# Mus musculus Atp2a2, Sarcoplasmic/endoplasmic reticulum calcium ATPase 2 (entries 1 to 285 of 570)

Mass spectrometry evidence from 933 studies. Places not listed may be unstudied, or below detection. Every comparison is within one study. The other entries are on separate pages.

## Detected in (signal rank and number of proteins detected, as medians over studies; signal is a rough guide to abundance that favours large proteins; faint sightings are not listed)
- left atrium	#8 of 5300 (2 studies, 3 to 14)
- right atrium	#10 of 5500 (2 studies, 4 to 16)
- heart infarct border zone	#12 of 2900 (1 study)
- left ventricle	#18 of 4600 (7 studies, 8 to 53)
- right ventricle	#18 of 4800 (4 studies, 8 to 38)
- heart	#20 of 3300 (39 studies, middle half 12 to 35)
- cardiomyocytes	#18 of 1600 (4 studies, 10 to 31)
- heart left ventricle	#25 of 2500 (8 studies, middle half 18 to 380)
- Purkinje cells	#26 of 2600 (1 study)
- B16-F10 cells	#47 of 7400 (1 study)
- muscle-tendon junction	#32 of 3400 (1 study)
- skeletal muscle fibers	#22 of 1500 (3 studies, 18 to 510)
- B16 cells	#64 of 5600 (1 study)
- colon epithelium (Mus musculus with Citrobacter rodentium)	#74 of 6300 (1 study)
- diaphragm	#78 of 6100 (1 study)
- KP-1 cells	#61 of 3600 (1 study)
- prefrontal cortex	#80 of 5600 (4 studies, 30 to 110)
- embryonic heart ventricle	#25 of 500 (1 study)
- lung fibroblasts	#96 of 7100 (1 study)
- alveolar type 2 cells	#71 of 3700 (1 study)
- mixed forebrain culture	#68 of 3300 (1 study)
- spinal cord stem cell cultures	#85 of 4900 (1 study)
- spinal cord neural stem cells	#94 of 5400 (1 study)
- pancreatic islets	#110 of 5500 (7 studies, 39 to 270)
- gastric epithelial cells	#96 of 4400 (1 study)
- medial prefrontal cortex	#73 of 2400 (1 study)
- thalamus	#110 of 5200 (2 studies, 76 to 140)
- forebrain excitatory neurons	#110 of 4700 (1 study)
- intestinal smooth muscle	#50 of 960 (1 study)
- ventral tegmental area	#96 of 3200 (1 study)
- ML-1 cells	#150 of 7000 (1 study)
- MIN6 cells	#140 of 5600 (2 studies, 58 to 220)
- mesangial cells	#110 of 3500 (1 study)
- cerebral cortex	#130 of 4400 (16 studies, middle half 110 to 240)
- KPK cells	#120 of 3700 (1 study)
- soleus muscle	#98 of 2500 (8 studies, middle half 88 to 270)
- LLC cells	#150 of 5500 (1 study)
- hepatoma cells	#190 of 8600 (1 study)
- forebrain	#140 of 4700 (2 studies, 130 to 150)
- Y1 cells	#130 of 3400 (1 study)
- intestinal epithelial cells	#190 of 7300 (1 study)
- lacrimal gland	#84 of 1500 (1 study)
- colon epithelial cells	#150 of 4700 (5 studies, 100 to 240)
- heart endothelial cells	#65 of 820 (1 study)
- cardiac outflow tract	#180 of 6200 (1 study)
- cortical thymic epithelial cells	#130 of 2900 (1 study)
- kidney tubules	#190 of 6100 (2 studies, 180 to 200)
- MutuDC cells	#200 of 6400 (1 study)
- aortic root	#120 of 2400 (1 study)
- lymph node fibroblastic reticular cells	#130 of 2800 (1 study)
- glomerular endothelial cells	#160 of 4000 (1 study)
- brain	#170 of 4400 (46 studies, middle half 96 to 360)
- muscle satellite cells	#140 of 2700 (1 study)
- cerebellum	#160 of 3500 (12 studies, middle half 140 to 200)
- cerebral microvessels	#130 of 2300 (1 study)
- N9 microglia	#220 of 6300 (1 study)
- fibroblasts	#220 of 6400 (2 studies, 100 to 330)
- striatum	#190 of 4700 (11 studies, middle half 150 to 260)
- pulmonary artery smooth muscle cells	#130 of 2200 (1 study)
- cortical neurons (Mus musculus with West Nile virus)	#190 of 4800 (1 study)
- corpus callosum	#200 of 5100 (2 studies, 170 to 230)
- TtT/GF cells	#120 of 2000 (1 study)
- lymph node T cells	#240 of 7000 (1 study)
- caudate putamen	#120 of 1500 (1 study)
- spermatocytes	#250 of 7000 (1 study)
- cortico-hippocampal neurons	#190 of 3800 (1 study)
- cortical astrocytes	#250 of 6500 (1 study)
- hippocampus	#200 of 4100 (48 studies, middle half 130 to 300)
- lung tumor	#220 of 5000 (2 studies, 160 to 280)
- hippocampal graft (Homo sapiens with Mus musculus)	#280 of 7600 (1 study)
- lung	#240 of 5400 (20 studies, middle half 130 to 370)
- inhibitory forebrain neurons	#200 of 3800 (1 study)
- submandibular gland	#200 of 3900 (1 study)
- plantaris muscle	#57 of 300 (1 study)
- hippocampal slice culture	#140 of 1800 (1 study)
- pancreas	#230 of 4800 (4 studies, 60 to 390)
- dorsal root ganglion	#300 of 7900 (3 studies, 180 to 310)
- intestinal crypt (Paneth cell-enriched)	#110 of 1000 (1 study)
- intestinal organoids	#230 of 4600 (3 studies, 210 to 780)
- MEF cells	#240 of 5100 (1 study)
- GT1-7 cells	#210 of 3700 (1 study)
- round spermatids	#270 of 6100 (2 studies, 160 to 380)
- thoracic aorta	#230 of 4400 (2 studies, 120 to 340)
- astrocytes	#290 of 6800 (2 studies, 160 to 420)
- anterior presomitic mesoderm	#310 of 7500 (1 study)
- cultured hippocampal neurons	#240 of 4400 (1 study)
- testis	#250 of 4800 (10 studies, middle half 140 to 340)
- NCU10K cells	#220 of 3600 (1 study)
- superior mesenteric artery	#180 of 2400 (1 study)
- pericytes	#260 of 5000 (1 study)
- preosteoclasts	#280 of 5600 (1 study)
- cortical GFP-negative cells	#240 of 3900 (2 studies, 220 to 250)
- colon (Mus musculus with Citrobacter rodentium)	#260 of 4700 (1 study)
- head	#290 of 5800 (1 study)
- liver endothelial cells	#250 of 4100 (1 study)
- kidney glomerulus	#360 of 8800 (1 study)
- stomach	#350 of 7700 (3 studies, 280 to 520)
- tenocytes	#320 of 6200 (1 study)
- Paneth cells	#280 of 4600 (1 study)
- Paneth cells (Mus musculus with Salmonella enterica)	#280 of 4600 (1 study)
- proximal colon	#320 of 5900 (1 study)
- large intestine	#360 of 7300 (1 study)
- podocytes	#310 of 5500 (2 studies, 180 to 440)
- intestinal villus	#140 of 1000 (1 study)
- motor cortex	#190 of 2100 (1 study)
- somites	#370 of 7500 (1 study)
- lens	#240 of 3100 (2 studies, 180 to 300)
- skin fibroblasts	#320 of 5400 (1 study)
- posterior presomitic mesoderm	#380 of 7400 (1 study)
- embryo head	#380 of 7400 (1 study)
- NIH-3T3 cells	#310 of 4600 (8 studies, middle half 280 to 430)
- fetal liver HSPCs	#280 of 3800 (1 study)
- small intestine	#330 of 5200 (3 studies, 180 to 440)
- cortical neurons	#320 of 4900 (9 studies, middle half 240 to 430)
- frontal cortex	#300 of 4200 (3 studies, 170 to 350)
- sublingual gland	#290 of 3900 (1 study)
- blood progenitor cells	#420 of 8300 (1 study)
- Neuro-2a cells	#340 of 5200 (4 studies, 230 to 670)
- lung adenocarcinoma cells	#350 of 5500 (1 study)
- gastruloids	#330 of 5000 (1 study)
- olfactory bulb	#280 of 3600 (3 studies, 90 to 300)
- glomeruli	#460 of 9700 (1 study)
- AML cells	#350 of 5600 (1 study)
- cortex	#240 of 2500 (5 studies, 59 to 350)
- brain endothelial cells	#260 of 3100 (7 studies, 130 to 560)
- IMG microglial cells	#420 of 7700 (2 studies, 380 to 460)
- osteoclasts	#280 of 3400 (1 study)
- distal colon	#370 of 6000 (1 study)
- colon	#280 of 3400 (11 studies, middle half 190 to 530)
- small intestine epithelium	#320 of 4200 (2 studies, 180 to 460)
- bEnd.3 cells	#360 of 5300 (2 studies, 250 to 470)
- cortical cultures	#320 of 4200 (1 study)
- Th17 cells	#340 of 4600 (2 studies, 130 to 550)
- liver sinusoidal endothelial cells	#410 of 6500 (1 study)
- CLU177 cells	#330 of 4100 (1 study)
- medial forebrain bundle	#200 of 1500 (1 study)
- hippocampal CA pyramidal cell layer	#320 of 3800 (1 study)
- ventral mesencephalon	#200 of 1500 (1 study)
- NSC-34 cells	#410 of 6300 (1 study)
- germinal vesicle oocytes	#320 of 3800 (2 studies, 300 to 340)
- 2-cell embryo	#220 of 1800 (2 studies, 180 to 260)
- paw skin	#440 of 6900 (2 studies, 410 to 460)
- embryo	#390 of 5400 (2 studies, 290 to 480)
- spinal cord	#300 of 3300 (6 studies, 260 to 680)
- aortic arch	#240 of 1900 (2 studies, 120 to 350)
- lung tumor-derived cells	#230 of 1800 (1 study)
- BV-2 cells	#420 of 6000 (5 studies, 380 to 560)
- circle of Willis	#340 of 4000 (1 study)
- ileum	#210 of 1600 (3 studies, 77 to 220)
- bone marrow pro/pre-B cells	#350 of 4200 (1 study)
- back skin dermis	#230 of 1900 (1 study)
- blood basophils	#330 of 3700 (1 study)
- hypothalamus	#320 of 3600 (8 studies, middle half 290 to 480)
- bone marrow-derived dendritic cells	#290 of 2900 (2 studies, 270 to 310)
- ovary	#450 of 6900 (2 studies, 280 to 630)
- cardiac endothelial cells	#260 of 2100 (1 study)
- tendon	#300 of 3000 (2 studies, 53 to 560)
- 1-cell embryo	#250 of 2000 (2 studies, 220 to 290)
- Th2 cells	#480 of 7200 (2 studies, 350 to 610)
- brainstem	#400 of 5000 (2 studies, 360 to 440)
- jejunum	#380 of 4500 (4 studies, 160 to 1100)
- spleen B cells	#440 of 5900 (2 studies, 290 to 580)
- 4-cell embryo	#240 of 1700 (4 studies, 200 to 500)
- MH22a cells	#460 of 6300 (1 study)
- neural retina	#460 of 6200 (2 studies, 230 to 690)
- glomerulus	#380 of 4200 (5 studies, 150 to 1000)
- EpH4 cells	#250 of 1800 (1 study)
- tail tendon	#280 of 2300 (1 study)
- bone marrow-derived dendritic cells (Mus musculus with Murine coronavirus)	#300 of 2600 (1 study)
- LM3 cells	#450 of 5800 (1 study)
- cornea	#200 of 1100 (1 study)
- kidney	#420 of 5100 (27 studies, middle half 320 to 590)
- MPC3 cells	#300 of 2500 (1 study)
- nucleus accumbens	#250 of 1700 (4 studies, 130 to 420)
- C2C12 myotubes	#370 of 3700 (4 studies, 70 to 740)
- prostate	#340 of 3100 (2 studies, 290 to 390)
- spleen	#510 of 7000 (10 studies, middle half 410 to 760)
- peritoneal mast cells	#420 of 4700 (1 study)
- hematopoietic stem cells	#430 of 4900 (2 studies, 320 to 550)
- cytotoxic T cells	#500 of 6600 (5 studies, 400 to 570)
- J774A.1 cells	#350 of 3200 (2 studies, 210 to 490)
- hematopoietic progenitor cells	#510 of 6600 (1 study)
- mini-oocytes	#480 of 6000 (1 study)
- AML12 cells	#400 of 4100 (3 studies, 380 to 480)
- cortical cultures (Mus musculus with Human alphaherpesvirus 1)	#400 of 4100 (1 study)
- skeletal muscle endothelial cells	#180 of 810 (1 study)
- aorta	#330 of 2800 (6 studies, 110 to 580)
- embryonic stem cells	#450 of 5000 (25 studies, middle half 310 to 530)
- neural stem cells	#410 of 4000 (3 studies, 240 to 900)
- suprachiasmatic nucleus	#250 of 1500 (1 study)
- middle cerebral artery	#210 of 1100 (1 study)
- microglia	#490 of 5600 (10 studies, middle half 340 to 630)
- bone marrow	#440 of 4400 (4 studies, 260 to 1100)
- ileum (Mus musculus with Schistosoma mansoni)	#220 of 1100 (1 study)
- peritoneal exudate cells	#450 of 4700 (1 study)
- ear dermis	#300 of 2000 (1 study)
- RAW264.7 cells	#470 of 4900 (5 studies, 200 to 1300)
- oocytes	#300 of 2000 (8 studies, middle half 240 to 420)
- metaphase II oocytes	#280 of 1600 (1 study)
- skeletal muscle	#380 of 3200 (13 studies, middle half 75 to 610)
- liver-recruited macrophages	#470 of 4600 (1 study)
- hippocampal neurons	#590 of 7300 (2 studies, 500 to 680)
- adipose tissue	#560 of 6500 (1 study)
- dentate gyrus	#430 of 3800 (2 studies, 240 to 610)
- bone marrow monocytes	#440 of 4100 (1 study)
- late 2-cell embryo	#500 of 5200 (2 studies, 480 to 520)
- pancreatic cancer cells	#590 of 7100 (1 study)
- cancer-associated fibroblasts	#520 of 5500 (1 study)
- cecum	#460 of 4200 (1 study)
- full-grown oocytes	#400 of 3200 (2 studies, 240 to 560)
- leukemia stem cells	#550 of 6100 (2 studies, 440 to 660)
- pancreatic cancer organoids	#510 of 5100 (1 study)
- spermatogonia	#550 of 5900 (2 studies, 540 to 560)
- embryonic cerebral cortex	#560 of 6200 (2 studies, 340 to 790)
- Hoxb8-FL cells	#360 of 2600 (1 study)
- intestine	#490 of 4500 (3 studies, 240 to 580)
- primary neurons	#520 of 5000 (2 studies, 290 to 740)
- gonadal white adipocytes	#640 of 7600 (1 study)
- macrophages	#540 of 5500 (2 studies, 430 to 650)
- MII oocytes	#530 of 5200 (3 studies, 190 to 660)
- 8-cell embryo	#320 of 1900 (4 studies, 220 to 730)
- T-cell blasts	#470 of 4100 (1 study)
- bone marrow inflammatory monocytes	#600 of 6700 (1 study)
- reprogrammed hepatocytes	#460 of 3800 (1 study)
- thymus	#660 of 7800 (3 studies, 430 to 800)
- immortalized macrophages	#440 of 3400 (2 studies, 230 to 650)
- trachea	#270 of 1300 (1 study)
- Ba/F3 cells	#530 of 4900 (3 studies, 480 to 550)
- late 1-cell embryo	#550 of 5200 (2 studies, 520 to 580)
- CGR8 cells	#590 of 6000 (1 study)
- gonadal adipose tissue	#610 of 6400 (1 study)
- γδT17 cells	#600 of 6100 (1 study)
- T cells	#600 of 6100 (3 studies, 98 to 810)
- lineage-negative bone marrow cells	#490 of 4000 (1 study)
- cecal submucosal edema	#350 of 2100 (1 study)
- retina	#430 of 3000 (16 studies, middle half 190 to 610)
- induced regulatory T cells	#480 of 3800 (1 study)
- lung neutrophils	#490 of 4000 (2 studies, 380 to 600)
- spinal cord macrophages	#720 of 8400 (1 study)
- brown adipose tissue	#430 of 3000 (10 studies, middle half 240 to 530)
- pancreatic epithelial cells	#580 of 5400 (1 study)
- muscle stem cells	#600 of 5900 (2 studies, 530 to 680)
- J774A.1 cells (Mus musculus with Mycobacterium smegmatis)	#160 of 430 (1 study)
- hepatocytes	#500 of 3900 (5 studies, 110 to 1900)
- embryonic fibroblasts	#550 of 4700 (25 studies, middle half 310 to 680)
- B cells	#630 of 6000 (3 studies, 630 to 1200)
- 3T3-L1 adipocytes	#440 of 3000 (1 study)
- neocortex	#580 of 5100 (1 study)
- midbrain	#580 of 5100 (1 study)
- cultured microglia	#690 of 7000 (1 study)
- skin	#440 of 2600 (4 studies, 350 to 700)
- subcutaneous white adipose tissue	#670 of 5900 (2 studies, 610 to 730)
- BMA3.1A7 cells	#650 of 5500 (1 study)
- dentate gyrus granule cell layer	#550 of 3700 (1 study)
- E0771 cells	#700 of 6000 (1 study)
- RIL-175 cells	#400 of 1900 (1 study)
- sciatic nerve	#740 of 6400 (5 studies, 280 to 770)
- activated splenocytes	#660 of 5000 (1 study)
- CD8+ T cells	#750 of 6500 (14 studies, middle half 500 to 1100)
- RAW264.7 cells (Mus musculus with Streptococcus suis)	#500 of 2800 (1 study)
- blastocyst	#600 of 4200 (5 studies, 440 to 3000)
- sperm	#610 of 4200 (3 studies, 79 to 770)
- bone marrow-derived macrophages	#560 of 3600 (13 studies, middle half 280 to 640)
- dorsal root ganglion macrophages	#410 of 1900 (1 study)
- splenic red pulp macrophages	#770 of 6400 (1 study)
- intestinal crypts	#590 of 3800 (2 studies, 88 to 1100)
- pluripotent stem cells	#800 of 7000 (1 study)
- preMegE bone marrow progenitors	#630 of 4200 (1 study)
- lung endothelial cells	#290 of 900 (1 study)
- Hepa 1-6 cells	#760 of 6100 (2 studies, 430 to 1100)
- calvarial osteoblasts	#680 of 4800 (1 study)
- peritoneal macrophages	#810 of 6800 (1 study)
- kidney medullary cells	#640 of 4200 (1 study)
- primary hepatocytes	#700 of 4900 (2 studies, 560 to 840)
- alveolar macrophages	#640 of 4000 (1 study)
- liver	#690 of 4500 (90 studies, middle half 430 to 890)
- Pfa1 cells	#660 of 4100 (1 study)
- bone marrow neutrophils	#640 of 3700 (4 studies, 430 to 870)
- nucleus pulposus	#680 of 4300 (1 study)
- preCFU-E bone marrow progenitors	#700 of 4400 (1 study)
- primary myoblasts	#750 of 5000 (2 studies, 140 to 1400)
- triceps brachii muscle	#470 of 2000 (1 study)
- small mesenteric artery	#350 of 1100 (1 study)
- cortical projection neurons	#410 of 1400 (1 study)
- neural progenitor cells	#700 of 4000 (2 studies, 580 to 820)